Transferase (SCO1759) in Streptomyces coelicolor

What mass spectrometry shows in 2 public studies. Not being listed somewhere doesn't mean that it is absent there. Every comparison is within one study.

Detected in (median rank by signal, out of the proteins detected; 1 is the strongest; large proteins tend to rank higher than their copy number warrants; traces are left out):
* cultured cells [#960 of 1800 (1 study)]

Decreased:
* Streptomyces coelicolor colonies grown on SFM agar | strain 2H1A vs wild type | 1.8-fold (n=3)
* Streptomyces coelicolor colonies grown on SFM agar | strain 8H1B vs wild type | 1.6-fold (n=3)